MYO5B (Unconventional myosin-Vb), Chlorocebus sabaeus [A0A0D9RZP1]

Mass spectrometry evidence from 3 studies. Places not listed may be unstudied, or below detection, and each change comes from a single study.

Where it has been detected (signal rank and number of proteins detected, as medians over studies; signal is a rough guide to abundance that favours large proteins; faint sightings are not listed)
- Vero E6 cells (Chlorocebus sabaeus with Severe acute respiratory syndrome coronavirus 2)  #2900 of 5300 (2 studies, 1700 to 4000)
- Vero E6 cells  #4100 of 6100 (1 study)
- COS-7 cells  #5100 of 7900 (1 study)